== Fecal short- and medium-chain fatty acids in mice on an SCFA diet versus a control diet ==

Mice were fed either a control diet or a diet designated SCFA, and fecal pellets were analysed by GC-MS for short- and medium-chain fatty acids. Short-chain fatty acids (acetate, propionate, butyrate and valerate) are made mainly by gut bacteria fermenting fibre, and isovalerate comes from fermentation of the amino acid leucine. The exact composition of the SCFA diet is not described.

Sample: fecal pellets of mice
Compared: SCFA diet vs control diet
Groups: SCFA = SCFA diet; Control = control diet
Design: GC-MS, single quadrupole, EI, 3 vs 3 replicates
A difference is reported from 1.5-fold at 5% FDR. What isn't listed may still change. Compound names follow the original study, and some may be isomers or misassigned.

Of 11 compounds compared, 5 were higher and none lower in “SCFA” than in “Control”.

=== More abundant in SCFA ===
Valeric acid  25-fold, 3/3 agree
Butyric acid  13-fold, 3/3 agree
Isovaleric acid  6.8-fold, 3/3 agree
Propionic acid  3.3-fold, 3/3 agree
Acetic acid  2.1-fold, 3/3 agree

All the main short-chain acids are higher on the SCFA diet, including acetic, propionic, butyric and valeric acids, with the largest increases in valeric and butyric acid. Because the diet is not described, it is unclear whether the increases come from short-chain fatty acids in the feed or from altered microbial fermentation.